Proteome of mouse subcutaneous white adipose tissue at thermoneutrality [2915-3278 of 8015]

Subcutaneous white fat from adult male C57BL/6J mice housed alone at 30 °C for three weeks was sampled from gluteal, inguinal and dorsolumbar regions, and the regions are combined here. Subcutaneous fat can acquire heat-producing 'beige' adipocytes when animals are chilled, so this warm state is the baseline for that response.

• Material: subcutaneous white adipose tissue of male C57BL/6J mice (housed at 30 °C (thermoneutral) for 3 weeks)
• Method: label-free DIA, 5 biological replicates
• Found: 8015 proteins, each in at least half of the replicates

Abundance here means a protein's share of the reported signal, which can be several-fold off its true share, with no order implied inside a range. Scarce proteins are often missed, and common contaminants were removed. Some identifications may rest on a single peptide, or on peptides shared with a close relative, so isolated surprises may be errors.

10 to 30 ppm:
• Aak1, AP2-associated protein kinase 1
• Abca9, ATP-binding cassette sub-family A member 9
• Abtb1, Ankyrin repeat and BTB/POZ domain-containing protein 1
• Acbd3, Golgi resident protein GCP60
• Acox3, Peroxisomal acyl-coenzyme A oxidase 3
• Acrbp, Acrosin-binding protein
• Acsl5, Long-chain-fatty-acid--CoA ligase 5
• Actr10, Actin-related protein 10
• Adam17, Disintegrin and metalloproteinase domain-containing protein 17
• Adpgk, ADP-dependent glucokinase
• Afg1l, AFG1-like ATPase
• Agfg1, Arf-GAP domain and FG repeat-containing protein 1
• Ago2, Protein argonaute-2
• Agpat1, 1-acyl-sn-glycerol-3-phosphate acyltransferase alpha
• Akr1d1, Aldo-keto reductase family 1 member D1
• Alcam, CD166 antigen
• Aldh3a1/Aldh3a2, Aldehyde dehydrogenase, dimeric NADP-preferring
• Aldh3b1, Aldehyde dehydrogenase family 3 member B1
• Ampd2, AMP deaminase 2
• Ap3m1, AP-3 complex subunit mu-1
• Ap3s1, AP-3 complex subunit sigma-1
• Appl2, DCC-interacting protein 13-beta
• Arfip1, Arfaptin-1
• Arhgef12, Rho guanine nucleotide exchange factor 12
• Arhgef7, Rho guanine nucleotide exchange factor 7
• Arl15, ADP-ribosylation factor-like protein 15
• Arsa, Arylsulfatase A
• As3mt, Arsenite methyltransferase
• Ate1, Arginyl-tRNA--protein transferase 1
• Aup1, Lipid droplet-regulating VLDL assembly factor AUP1
• Bacc1, BPTF-associated chromatin complex component 1
• Bag1, BAG family molecular chaperone regulator 1
• Bag5, BAG family molecular chaperone regulator 5
• Banp, Protein BANP
• Basp1, Brain acid soluble protein 1
• Bclaf1, Bcl-2-associated transcription factor 1
• Bid, BH3-interacting domain death agonist
• Bloc1s4, Biogenesis of lysosome-related organelles complex 1 subunit 4
• Bola2, BolA-like protein 2
• Bola3, BolA-like protein 3
• Borcs5, BLOC-1-related complex subunit 5
• Btd, Biotinidase
• C1qb, Complement C1q subcomponent subunit B
• C1ql2, Complement C1q-like protein 2
• Camk2g, Calcium/calmodulin-dependent protein kinase type II subunit gamma
• Cbl, E3 ubiquitin-protein ligase CBL
• Ccdc47, PAT complex subunit CCDC47
• Cd248, Endosialin
• Cd300ld3, CMRF35-like molecule 3
• Cdc42ep4, Cdc42 effector protein 4
• Cdipt, CDP-diacylglycerol--inositol 3-phosphatidyltransferase
• Cdk11b, Cyclin-dependent kinase 11B
• Cfdp1, Craniofacial development protein 1
• Chmp1b1/Chmp1b2, Charged multivesicular body protein 1B1
• Ciao1, Probable cytosolic iron-sulfur protein assembly protein CIAO1
• Clns1a, Methylosome subunit pICln
• Clptm1, Putative lipid scramblase CLPTM1
• Clpx, ATP-dependent clpX-like chaperone, mitochondrial
• Cmas, N-acylneuraminate cytidylyltransferase
• Cnpy4, Protein canopy homolog 4
• Cobll1, Cordon-bleu protein-like 1
• Coq3, Ubiquinone biosynthesis O-methyltransferase, mitochondrial
• Coq8a, Atypical kinase COQ8A, mitochondrial
• Cpt1a, Carnitine O-palmitoyltransferase 1, liver isoform
• Creg1, Protein CREG1
• Creld2, Protein disulfide isomerase Creld2
• Crtc3, CREB-regulated transcription coactivator 3
• Cryzl2, Quinone oxidoreductase-like protein 2
• Ctbs, Di-N-acetylchitobiase
• Ctsf, Cathepsin F
• Cul3, Cullin-3
• Cul5, Cullin-5
• Cyb5r1, NADH-cytochrome b5 reductase 1
• Cyp2d11, Cytochrome P450 2D11
• Cyp4v2, Cytochrome P450 4V2
• Cyth2/Cyth1, Cytohesin-2
• Dennd2c, DENN domain-containing protein 2C
• Dennd2d, DENN domain-containing protein 2D
• Deptor, DEP domain-containing mTOR-interacting protein
• Dffa, DNA fragmentation factor subunit alpha
• Dhx29, ATP-dependent RNA helicase DHX29
• Dnajb1, DnaJ homolog subfamily B member 1
• Dnajb4, DnaJ homolog subfamily B member 4
• Dnajc7, DnaJ homolog subfamily C member 7
• Dnajc9, DnaJ homolog subfamily C member 9
• Dock11/Dock9, Dedicator of cytokinesis protein 11
• Dop1b, Protein DOP1B
• Drg2, Developmentally-regulated GTP-binding protein 2
• Ece1, Endothelin-converting enzyme 1
• Edc4, Enhancer of mRNA-decapping protein 4
• Eepd1, Endonuclease/exonuclease/phosphatase family domain-containing protein 1
• Efnb1, Ephrin-B1
• Elmo2/Elmo1, Engulfment and cell motility protein 2
• Emc10, ER membrane protein complex subunit 10
• Emc3, ER membrane protein complex subunit 3
• Emilin1, EMILIN-1
• Endog, Endonuclease G, mitochondrial
• Ensa, Alpha-endosulfine
• Eny2, Transcription and mRNA export factor ENY2
• Ero1a, ERO1-like protein alpha
• Esam, Endothelial cell-selective adhesion molecule
• Evi2b, Protein EVI2B
• Exosc9, Exosome complex component RRP45
• Fan1, Fanconi-associated nuclease 1
• Fbp1, Fructose-1,6-bisphosphatase 1
• Fcho2, F-BAR domain only protein 2
• Fdxr, NADPH:adrenodoxin oxidoreductase, mitochondrial
• Fermt1/Fermt2, Fermitin family homolog 1
• Fgr/Fyn/Yes1, Tyrosine-protein kinase Fgr
• Fkbp10, Peptidyl-prolyl cis-trans isomerase FKBP10
• Fmnl1, Formin-like protein 1
• Fn3krp, Ketosamine-3-kinase
• Fnbp1, Formin-binding protein 1
• Fry, Protein furry homolog
• Fstl1, Follistatin-related protein 1
• Fxr1, RNA-binding protein FXR1
• Gapvd1, GTPase-activating protein and VPS9 domain-containing protein 1
• Gfm1, Elongation factor G, mitochondrial
• Ggps1, Geranylgeranyl pyrophosphate synthase
• Glipr2, Golgi-associated plant pathogenesis-related protein 1
• Gng7, Guanine nucleotide-binding protein G(I)/G(S)/G(O) subunit gamma-7
• Gnmt, Glycine N-methyltransferase
• Gnpnat1, Glucosamine 6-phosphate N-acetyltransferase
• Golph3, Golgi phosphoprotein 3
• Gpx8, Probable glutathione peroxidase 8
• Gstm4, Glutathione S-transferase Mu 4
• Gtpbp1, GTP-binding protein 1
• Gucy1b1, Guanylate cyclase soluble subunit beta-1
• Hars2, Histidine--tRNA ligase, mitochondrial
• Hbb-y, Hemoglobin subunit epsilon-Y2
• Hdhd5, Haloacid dehalogenase-like hydrolase domain-containing 5
• Heatr5a, HEAT repeat-containing protein 5A
• Hectd1, E3 ubiquitin-protein ligase HECTD1
• Hephl1/Cp/Heph, Ferroxidase HEPHL1
• Hgsnat, Heparan-alpha-glucosaminide N-acetyltransferase
• Hmgcs1, Hydroxymethylglutaryl-CoA synthase, cytoplasmic
• Hnrnpll, Heterogeneous nuclear ribonucleoprotein L-like
• Hook3, Protein Hook homolog 3
• Hpd, 4-hydroxyphenylpyruvate dioxygenase
• Hspb3, Heat shock protein beta-3
• Hspb6, Heat shock protein beta-6
• Ier3ip1, Immediate early response 3-interacting protein 1
• Ifi205a, Interferon-activable protein 205-A
• Igfbp6, Insulin-like growth factor-binding protein 6
• Ikbkb, Inhibitor of nuclear factor kappa-B kinase subunit beta
• Irf2bp2, Interferon regulatory factor 2-binding protein 2
• Isoc2b, Isochorismatase domain-containing protein 2B
• Itgav, Integrin alpha-V
• Jak1, Tyrosine-protein kinase JAK1
• Kbtbd11, Kelch repeat and BTB domain-containing protein 11
• Lama5, Laminin subunit alpha-5
• Lancl2, LanC-like protein 2
• Limd1, LIM domain-containing protein 1
• Limd2/Lima1, LIM domain-containing protein 2
• Lrp2, Low-density lipoprotein receptor-related protein 2
• Lrrn4cl, LRRN4 C-terminal-like protein
• Lsm4, U6 snRNA-associated Sm-like protein LSm4
• Ly6e, Lymphocyte antigen 6E
• Lyplal1, Lysophospholipase-like protein 1
• Lyrm4, LYR motif-containing protein 4
• Macf1, Microtubule-actin cross-linking factor 1, isoforms 1/2/3/4
• Maip1, m-AAA protease-interacting protein 1, mitochondrial
• Man2b2, Epididymis-specific alpha-mannosidase
• Map3k20, Mitogen-activated protein kinase kinase kinase 20
• Mars1, Methionine--tRNA ligase, cytoplasmic
• Mcfd2, Multiple coagulation factor deficiency protein 2 homolog
• Mia2, Melanoma inhibitory activity protein 2
• Mindy1, Ubiquitin carboxyl-terminal hydrolase MINDY-1
• Mix23, Protein MIX23
• Mlkl, Mixed lineage kinase domain-like protein
• Mmaa, Methylmalonic aciduria type A homolog, mitochondrial
• Mndal/Ifi211/Ifi205a, Myeloid cell nuclear differentiation antigen-like protein
• Mob2, MOB kinase activator 2
• Mrc2, C-type mannose receptor 2
• Mrpl16, Large ribosomal subunit protein uL16m
• Mrpl50, Large ribosomal subunit protein mL50
• Mrps30, Large ribosomal subunit protein mL65
• Mthfd1l, Monofunctional C1-tetrahydrofolate synthase, mitochondrial
• Mybbp1a, Myb-binding protein 1A
• Mycbp, c-Myc-binding protein
• Myo1g, Unconventional myosin-Ig
• Naa50, N-alpha-acetyltransferase 50
• Naalad2, N-acetylated-alpha-linked acidic dipeptidase 2
• Nadk2, NAD kinase 2, mitochondrial
• Nae1, NEDD8-activating enzyme E1 regulatory subunit
• Napb/Napa, Beta-soluble NSF attachment protein
• Naprt, Nicotinate phosphoribosyltransferase
• Napsa, Napsin-A
• Nek7, Serine/threonine-protein kinase Nek7
• Nek9, Serine/threonine-protein kinase Nek9
• Nes, Nestin
• Nhlrc2, NHL repeat-containing protein 2
• Nipsnap1, Protein NipSnap homolog 1
• Nolc1, Nucleolar and coiled-body phosphoprotein 1
• Npc1, NPC intracellular cholesterol transporter 1
• Nqo1, NAD(P)H dehydrogenase [quinone] 1
• Nrbp1, Nuclear receptor-binding protein
• Nt5c3a, Cytosolic 5'-nucleotidase 3A
• Nt5e, 5'-nucleotidase
• Nucks1, Nuclear ubiquitous casein and cyclin-dependent kinase substrate 1
• Nudt14, Uridine diphosphate glucose pyrophosphatase NUDT14
• Nudt4, Diphosphoinositol polyphosphate phosphohydrolase 2
• Nudt9, ADP-ribose pyrophosphatase, mitochondrial
• Nup133, Nuclear pore complex protein Nup133
• Nup160, Nuclear pore complex protein Nup160
• Ocrl, Inositol polyphosphate 5-phosphatase OCRL
• Optn, Optineurin
• Ormdl3, ORM1-like protein 3
• Osbpl11, Oxysterol-binding protein-related protein 11
• Osgep, tRNA N6-adenosine threonylcarbamoyltransferase
• P4ha2, Prolyl 4-hydroxylase subunit alpha-2
• P84750, Ig kappa chain V region Mem5
• Paf1, RNA polymerase II-associated factor 1 homolog
• Paip1, Polyadenylate-binding protein-interacting protein 1
• Pak3/Pak2, Serine/threonine-protein kinase PAK 3
• Pals2, Protein PALS2
• Pam16, Mitochondrial import inner membrane translocase subunit TIM16
• Papss1, Bifunctional 3'-phosphoadenosine 5'-phosphosulfate synthase 1
• Parp1, Poly [ADP-ribose] polymerase 1
• Parvb, Beta-parvin
• Pcyt2, Ethanolamine-phosphate cytidylyltransferase
• Pdcl3, Phosducin-like protein 3
• Pdk2, [Pyruvate dehydrogenase (acetyl-transferring)] kinase isozyme 2, mitochondrial
• Pdlim4, PDZ and LIM domain protein 4
• Pex5, Peroxisomal targeting signal 1 receptor
• Phldb1, Pleckstrin homology-like domain family B member 1
• Pigs, GPI-anchor transamidase component PIGS
• Pin4, Peptidyl-prolyl cis-trans isomerase NIMA-interacting 4
• Pir, Pirin
• Pithd1, PITH domain-containing protein 1
• Pklr, Pyruvate kinase PKLR
• Pkn1, Serine/threonine-protein kinase N1
• Pld3, 5'-3' exonuclease PLD3
• Plekhf2, Pleckstrin homology domain-containing family F member 2
• Plrg1, Pleiotropic regulator 1
• Plxnb2, Plexin-B2
• Pmvk, Phosphomevalonate kinase
• Pofut2, GDP-fucose protein O-fucosyltransferase 2
• Ppcs, Phosphopantothenate--cysteine ligase
• Ppp1r12c, Protein phosphatase 1 regulatory subunit 12C
• Ppp5c, Serine/threonine-protein phosphatase 5
• Prkcd, Protein kinase C delta type
• Prune1, Exopolyphosphatase PRUNE1
• Psmd10, 26S proteasome non-ATPase regulatory subunit 10
• Psmf1, Proteasome inhibitor PI31 subunit
• Pter, N-acetyltaurine hydrolase
• Ptgfrn, Prostaglandin F2 receptor negative regulator
• Ptprm, Receptor-type tyrosine-protein phosphatase mu
• Pycr2/Pycr1, Pyrroline-5-carboxylate reductase 2
• Rab29/Rab32, Ras-related protein Rab-7L1
• Rab4a/Rab4b, Ras-related protein Rab-4A
• Rae1, mRNA export factor
• Rassf2, Ras association domain-containing protein 2
• Raver1, Ribonucleoprotein PTB-binding 1
• Rbm25, RNA-binding protein 25
• Rbms2/Rbms1, RNA-binding motif, single-stranded-interacting protein 2
• Rbp7, Retinoid-binding protein 7
• Rbpms, RNA-binding protein with multiple splicing
• Rdh14, Retinol dehydrogenase 14
• Rela, Transcription factor p65
• Renbp, N-acylglucosamine 2-epimerase
• Retnla, Resistin-like alpha
• Rfk, Riboflavin kinase
• Rftn1, Raftlin
• Rhot1, Mitochondrial Rho GTPase 1
• Ric8a, Chaperone Ric-8A
• Rimoc1, RAB7A-interacting MON1-CCZ1 complex subunit 1
• Rnf114, E3 ubiquitin-protein ligase RNF114
• Rragc, Ras-related GTP-binding protein C
• Rufy1, RUN and FYVE domain-containing protein 1
• Rwdd1, RWD domain-containing protein 1
• Samd9l, Sterile alpha motif domain-containing protein 9-like
• Sat2, Thialysine N-epsilon-acetyltransferase
• Scamp4, Secretory carrier-associated membrane protein 4
• Scara5, Scavenger receptor class A member 5
• Scfd2, Sec1 family domain-containing protein 2
• Scrib, Protein scribble homolog
• Scrn2, Secernin-2
• Sec23b, Protein transport protein Sec23B
• Sec63, Translocation protein SEC63 homolog
• Sel1l, Protein sel-1 homolog 1
• Selenof, Selenoprotein F
• Senp3, Sentrin-specific protease 3
• Serinc3, Serine incorporator 3
• Serpina7, Thyroxine-binding globulin
• Setd3, Actin-histidine N-methyltransferase
• Sh3bp1, SH3 domain-binding protein 1
• Skic2, Superkiller complex protein 2
• Slc25a13, Electrogenic aspartate/glutamate antiporter SLC25A13, mitochondrial
• Slc29a1, Equilibrative nucleoside transporter 1
• Slc2a1, Solute carrier family 2, facilitated glucose transporter member 1
• Slc38a10, Solute carrier family 38 member 10
• Slc43a1, Large neutral amino acids transporter small subunit 3
• Slc44a1, Choline transporter-like protein 1
• Slirp, SRA stem-loop-interacting RNA-binding protein, mitochondrial
• Sltm, SAFB-like transcription modulator
• Smad1/Smad5/Smad2/…, Mothers against decapentaplegic homolog 1
• Smad2/Smad3, Mothers against decapentaplegic homolog 2
• Smarca5, SWI/SNF-related matrix-associated actin-dependent regulator of chromatin subfamily A member 5
• Smarcb1, SWI/SNF-related matrix-associated actin-dependent regulator of chromatin subfamily B member 1
• Snf8, Vacuolar-sorting protein SNF8
• Snrnp40, U5 small nuclear ribonucleoprotein 40 kDa protein
• Snrpc, U1 small nuclear ribonucleoprotein C
• Snw1, SNW domain-containing protein 1
• Speg, Striated muscle-specific serine/threonine-protein kinase
• Spg21, Maspardin
• Srp54, Signal recognition particle subunit SRP54
• Srp9, Signal recognition particle 9 kDa protein
• Srsf9, Serine/arginine-rich splicing factor 9
• Sspn, Sarcospan
• Stam2, Signal transducing adapter molecule 2
• Stard8, StAR-related lipid transfer protein 8
• Stxbp6, Syntaxin-binding protein 6
• Sumo1, Small ubiquitin-related modifier 1
• Supt5h, Transcription elongation factor SPT5
• Syk, Tyrosine-protein kinase SYK
• Taco1, Translational activator of cytochrome c oxidase 1
• Tbc1d13, TBC1 domain family member 13
• Tbc1d15, TBC1 domain family member 15
• Tbc1d9b, TBC1 domain family member 9B
• Tbcd, Tubulin-specific chaperone D
• Tdrp, Testis development-related protein
• Tgtp2/Tgtp1, T-cell-specific guanine nucleotide triphosphate-binding protein 2
• Thbs4, Thrombospondin-4
• Thnsl2, Threonine synthase-like 2
• Thrap3, Thyroid hormone receptor-associated protein 3
• Timm10, Mitochondrial import inner membrane translocase subunit Tim10
• Timm21, Mitochondrial import inner membrane translocase subunit Tim21
• Timm8a1, Mitochondrial import inner membrane translocase subunit Tim8 A
• Tkfc, Triokinase/FMN cyclase
• Tlr3, Toll-like receptor 3
• Tmem119, Transmembrane protein 119
• Tmem120b, Transmembrane protein 120B
• Tmem126a, Transmembrane protein 126A
• Tmem167a, Protein kish-A
• Tmem256, Transmembrane protein 256
• Tmem30a, Cell cycle control protein 50A
• Tnfaip8l2, Tumor necrosis factor alpha-induced protein 8-like protein 2
• Tppp, Tubulin polymerization-promoting protein
• Trip10, Cdc42-interacting protein 4
• Tsg101, Tumor susceptibility gene 101 protein
• Ttc1, Tetratricopeptide repeat protein 1
• Uba5, Ubiquitin-like modifier-activating enzyme 5
• Uba6, Ubiquitin-like modifier-activating enzyme 6
• Ubac1, Ubiquitin-associated domain-containing protein 1
• Ube2d2b, Ubiquitin-conjugating enzyme E2 D2B
• Ube2r2, Ubiquitin-conjugating enzyme E2 R2
• Ufsp2, Ufm1-specific protease 2
• Uox, Uricase
• Uqcc1, Ubiquinol-cytochrome c reductase complex assembly factor 1
• Usp7, Ubiquitin carboxyl-terminal hydrolase 7
• Vps18, Vacuolar protein sorting-associated protein 18 homolog
• Vrk1, Serine/threonine-protein kinase VRK1
• Vti1a, Vesicle transport through interaction with t-SNAREs homolog 1A
• Vti1b, Vesicle transport through interaction with t-SNAREs homolog 1B
• Xpo7, Exportin-7
• Xpot, Exportin-T
• Xrcc6, X-ray repair cross-complementing protein 6
• Yipf5, Protein YIPF5
• Zbtb8os, Protein archease
• Zc3h15, Zinc finger CCCH domain-containing protein 15
• Zfr, Zinc finger RNA-binding protein
• Zfyve19, Abscission/NoCut checkpoint regulator
• Zmat2, Zinc finger matrin-type protein 2